# Protein content of human pleural tissue from people with and without pleural tuberculosis (1 to 241 of 5544)

Frozen human pleural tissue, the membrane lining the chest cavity and covering the lungs, was lysed, digested with trypsin and profiled by isobaric-tag mass spectrometry. The material combines normal pleura with pleura from people with pleural tuberculosis, in which infection by Mycobacterium tuberculosis inflames the membrane and often produces a fibrin-rich exudate. The two conditions are pooled here, so the ranking describes pleural tissue in general rather than either state.

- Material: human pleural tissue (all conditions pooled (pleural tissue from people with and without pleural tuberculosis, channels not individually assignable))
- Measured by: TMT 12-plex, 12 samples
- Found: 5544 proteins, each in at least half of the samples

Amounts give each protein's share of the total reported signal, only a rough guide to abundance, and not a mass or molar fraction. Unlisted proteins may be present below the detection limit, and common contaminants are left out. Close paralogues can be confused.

ALB [P02768]: 1.1%; FGA [P02671]: 1.1%; FGG [P02679]: 0.9%; FGB [P02675]: 0.82%; AHNAK [Q09666]: 0.64%; MYH9 [P35579]: 0.5%; PLEC [Q15149]: 0.49%; C3 [P01024]: 0.46%; VIM [P08670]: 0.36%; FN1 [P02751]: 0.35%; FLNA [P21333]: 0.34%; APOB [P04114]: 0.32%; COL6A3 [P12111]: 0.3%; TF [P02787]: 0.28%; TLN1 [Q9Y490]: 0.27%; DYNC1H1 [Q14204]: 0.26%; IGHG1 [P01857]: 0.24%; SERPINA1 [P01009]: 0.22%; HP [P00738]: 0.22%; MYOF [Q9NZM1]: 0.22%; CFH [P08603]: 0.21%; C4B [P0C0L5]: 0.21%; MACF1 [Q9UPN3]: 0.21%; LRP1 [Q07954]: 0.21%; PRKDC [P78527]: 0.21%; HSP90B1 [P14625]: 0.2%; A2M [P01023]: 0.2%; IQGAP1 [P46940]: 0.2%; FLNB [O75369]: 0.2%.
RNF213 [Q63HN8]: 0.19%; HBA1 [P69905]: 0.19%; PKM [P14618]: 0.18%; ANXA6 [P08133]: 0.18%; VCL [P18206]: 0.18%; COL12A1 [Q99715]: 0.17%; FBN1 [P35555]: 0.17%; MSN [P26038]: 0.17%; TUBB [P07437]: 0.16%; ENO1 [P06733]: 0.16%; RRBP1 [Q9P2E9]: 0.16%; HSPA5 [P11021]: 0.16%; SPTA1 [P02549]: 0.16%; TPM4 [P67936]: 0.16%; ANXA2 [P07355]: 0.15%; PLG [P00747]: 0.15%; HSPG2 [P98160]: 0.15%; C5 [P01031]: 0.15%; SPTAN1 [Q13813]: 0.15%; TNC [P24821]: 0.15%; LCP1 [P13796]: 0.15%; CLTC [Q00610]: 0.15%; MAP4 [P27816]: 0.14%; EEF2 [P13639]: 0.14%; HBD [P02042]: 0.14%; SPTB [P11277]: 0.14%; P4HB [P07237]: 0.14%; SPTBN1 [Q01082]: 0.14%; STAT1 [P42224]: 0.14%.
GOLGB1 [Q14789]: 0.14%; FLNC [Q14315]: 0.14%; MYH10 [P35580]: 0.14%; HSPA8 [P11142]: 0.13%; HBB [P68871]: 0.13%; GAPDH [P04406]: 0.13%; PGK1 [P00558]: 0.13%; ANXA1 [P04083]: 0.12%; KRT8 [P05787]: 0.12%; IGF2R [P11717]: 0.12%; F13A1 [P00488]: 0.12%; FTL [P02792]: 0.12%; EEF1A1 [P68104]: 0.11%; CP [P00450]: 0.11%; HNRNPU [Q00839]: 0.11%; ACTN4 [O43707]: 0.11%; C4BPA [P04003]: 0.11%; ACLY [P53396]: 0.11%; KTN1 [Q86UP2]: 0.11%; PPIA [P62937]: 0.11%; IQGAP2 [Q13576]: 0.11%; PDIA4 [P13667]: 0.11%; HSP90AB1 [P08238]: 0.1%; VWF [P04275]: 0.1%; LMNA [P02545]: 0.1%; GCN1 [Q92616]: 0.1%; PRDX1 [Q06830]: 0.1%; LAP3 [P28838]: 0.1%; AP1B1 [Q10567]: 0.1%.
TPR [P12270]: 0.099%; VCP [P55072]: 0.099%; CFL1 [P23528]: 0.098%; ACTN1 [P12814]: 0.098%; CCT8 [P50990]: 0.098%; HPX [P02790]: 0.097%; RANBP2 [P49792]: 0.097%; VPS13C [Q709C8]: 0.097%; ITIH4 [Q14624]: 0.097%; MRC1 [P22897]: 0.096%; ALDOA [P04075]: 0.096%; HSPD1 [P10809]: 0.095%; GBP1 [P32455]: 0.095%; APOE [P02649]: 0.095%; POSTN [Q15063]: 0.094%; GPI [P06744]: 0.094%; TUBA1C [Q9BQE3]: 0.094%; EPRS1 [P07814]: 0.093%; ATP2A2 [P16615]: 0.093%; HK1 [P19367]: 0.092%; H1-3 [P16402]: 0.091%; CD163 [Q86VB7]: 0.091%; COPA [P53621]: 0.091%; YWHAE [P62258]: 0.09%; CAND1 [Q86VP6]: 0.09%; DYSF [O75923]: 0.089%; RPN1 [P04843]: 0.089%; LUM [P51884]: 0.088%; PPIB [P23284]: 0.088%.
PRPF8 [Q6P2Q9]: 0.088%; H2BC18 [Q5QNW6]: 0.087%; MXRA5 [Q9NR99]: 0.087%; HNRNPM [P52272]: 0.087%; UTRN [P46939]: 0.086%; PDIA3 [P30101]: 0.086%; LMNB1 [P20700]: 0.086%; UGGT1 [Q9NYU2]: 0.086%; HSPA4 [P34932]: 0.085%; NES [P48681]: 0.085%; ANXA5 [P08758]: 0.085%; LTF [P02788]: 0.085%; HDLBP [Q00341]: 0.085%; MVP [Q14764]: 0.085%; HYOU1 [Q9Y4L1]: 0.085%; EEA1 [Q15075]: 0.085%; GSN [P06396]: 0.084%; CORO1A [P31146]: 0.084%; HSPA9 [P38646]: 0.084%; F2 [P00734]: 0.084%; SERPINH1 [P50454]: 0.084%; NUMA1 [Q14980]: 0.084%; GC [P02774]: 0.083%; CCT5 [P48643]: 0.083%; CKAP4 [Q07065]: 0.083%; GDI2 [P50395]: 0.083%; HUWE1 [Q7Z6Z7]: 0.082%; PARP1 [P09874]: 0.081%; ATP5F1A [P25705]: 0.081%.
UBR4 [Q5T4S7]: 0.081%; ERAP1 [Q9NZ08]: 0.08%; SERPINC1 [P01008]: 0.08%; IGHA1 [P01876]: 0.08%; IGHM [P01871]: 0.08%; CANX [P27824]: 0.08%; TAGLN [Q01995]: 0.078%; H4C1 [P62805]: 0.078%; UBA1 [P22314]: 0.078%; CKAP5 [Q14008]: 0.077%; IMMT [Q16891]: 0.077%; PYGL [P06737]: 0.077%; TNXB [P22105]: 0.077%; DOCK2 [Q92608]: 0.077%; ATP1A1 [P05023]: 0.077%; IDH1 [O75874]: 0.075%; WARS1 [P23381]: 0.075%; XRCC5 [P13010]: 0.075%; GBP2 [P32456]: 0.075%; HADHA [P40939]: 0.075%; ITGB2 [P05107]: 0.075%; LAMB1 [P07942]: 0.075%; NSF [P46459]: 0.074%; PABPC1 [P11940]: 0.074%; TKT [P29401]: 0.073%; DDB1 [Q16531]: 0.073%; CA1 [P00915]: 0.073%; COL1A1 [P02452]: 0.073%; PFKL [P17858]: 0.072%.
FLII [Q13045]: 0.072%; LRPPRC [P42704]: 0.072%; CFB [P00751]: 0.072%; MDH2 [P40926]: 0.072%; KIF5B [P33176]: 0.071%; AFM [P43652]: 0.071%; SYNE1 [Q8NF91]: 0.071%; XRCC6 [P12956]: 0.071%; TOP1 [P11387]: 0.07%; CAP1 [Q01518]: 0.07%; COL14A1 [Q05707]: 0.07%; SEC31A [O94979]: 0.07%; EIF3A [Q14152]: 0.07%; TPI1 [P60174]: 0.07%; S100A9 [P06702]: 0.07%; BCAP31 [P51572]: 0.07%; THBS1 [P07996]: 0.069%; APOA1 [P02647]: 0.069%; STIP1 [P31948]: 0.069%; AP2A1 [O95782]: 0.069%; DPYD [Q12882]: 0.069%; VTN [P04004]: 0.069%; SLC4A1 [P02730]: 0.068%; SNRNP200 [O75643]: 0.068%; SMC1A [Q14683]: 0.068%; PTPRC [P08575]: 0.068%; GLUD1 [P00367]: 0.068%; MPO [P05164]: 0.068%; ITIH2 [P19823]: 0.067%.
YARS1 [P54577]: 0.067%; CAPZB [P47756]: 0.067%; ITPR2 [Q14571]: 0.067%; FASN [P49327]: 0.067%; C9 [P02748]: 0.066%; COL6A1 [P12109]: 0.066%; AZGP1 [P25311]: 0.066%; COL6A2 [P12110]: 0.066%; ARPC2 [O15144]: 0.066%; TYMP [P19971]: 0.066%; SERPINA3 [P01011]: 0.066%; C6 [P13671]: 0.065%; APMAP [Q9HDC9]: 0.065%; PDCD6IP [Q8WUM4]: 0.065%; SMC3 [Q9UQE7]: 0.065%; PFN1 [P07737]: 0.065%; SERPIND1 [P05546]: 0.065%; SERPINB1 [P30740]: 0.064%; GLG1 [Q92896]: 0.064%; USP9X [Q93008]: 0.064%; TAGLN2 [P37802]: 0.064%; DHX9 [Q08211]: 0.064%; CTSD [P07339]: 0.064%; SAMHD1 [Q9Y3Z3]: 0.063%; FKBP10 [Q96AY3]: 0.063%; SQOR [Q9Y6N5]: 0.063%; FBLN1 [P23142]: 0.063%; ROCK1 [Q13464]: 0.063%; GANAB [Q14697]: 0.063%.
CLU [P10909]: 0.063%; ALDH9A1 [P49189]: 0.063%; MYL6 [P60660]: 0.063%; TPM1 [P09493]: 0.063%; HSPA1A [P0DMV8]: 0.062%; MYO1F [O00160]: 0.062%; F13B [P05160]: 0.062%; TGFBI [Q15582]: 0.062%; ATP5F1B [P06576]: 0.062%.

Albumin and the three fibrinogen chains lead the list, and complement C3, transferrin, haptoglobin, alpha-1-antitrypsin and immunoglobulin also rank high, so plasma and possibly fibrinous exudate contribute heavily alongside the tissue itself. Structural and extracellular-matrix proteins such as vimentin, fibronectin, collagen VI and XII, fibrillin-1, tenascin and perlecan reflect the connective-tissue nature of the pleura. Very large proteins like AHNAK, plectin and dynein heavy chain rank high partly because they yield many peptides, and haemoglobin and erythrocyte spectrin point to residual blood.